Schizosaccharomyces pombe dad1 (DASH complex subunit dad1) [P87297]

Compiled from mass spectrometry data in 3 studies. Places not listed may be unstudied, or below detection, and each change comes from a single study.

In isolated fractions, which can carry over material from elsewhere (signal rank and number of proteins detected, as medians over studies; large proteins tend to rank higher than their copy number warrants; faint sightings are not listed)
- cultured cells, culture medium: no. 630 of 2800 (1 study)

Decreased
- phosphate-free medium for 8 h vs before starvation — Schizosaccharomyces pombe whole-cell lysates — 1.5×
- phosphate-free medium for 12 h vs before starvation — Schizosaccharomyces pombe whole-cell lysates — 1.5×
- phosphate-free medium for 24 h vs before starvation — Schizosaccharomyces pombe whole-cell lysates — 1.5×
- phosphate starvation for 12 h vs phosphate-replete medium — culture medium of Schizosaccharomyces pombe cells grown in defined synthetic medium for 12 h — 2.2× (n=3)

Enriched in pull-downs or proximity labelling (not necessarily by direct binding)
- GFP-CENP-A (Cnp1) pull-down vs untagged control — anti-GFP pull-downs of MNase-solubilized chromatin from fission yeast cells — quantified only in GFP-CENP-A bait (n=4)